COX4 – Cytochrome c oxidase subunit IV in Candida albicans

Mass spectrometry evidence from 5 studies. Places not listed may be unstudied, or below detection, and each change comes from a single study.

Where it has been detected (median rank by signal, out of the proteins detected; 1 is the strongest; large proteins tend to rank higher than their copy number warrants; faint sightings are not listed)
cultured cells  no. 350 of 3600 (3 studies, 150 to 380)
bone marrow-derived macrophages (Mus musculus with Candida albicans)  no. 770 of 9300 (1 study)

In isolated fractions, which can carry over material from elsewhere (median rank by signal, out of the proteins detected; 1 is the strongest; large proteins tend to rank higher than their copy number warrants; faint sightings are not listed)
cultured cells, mitochondria  no. 70 of 2000 (1 study)

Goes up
Candida albicans SC5314 cells | Spider medium vs YNB minimal medium | 1.7-fold (n=4)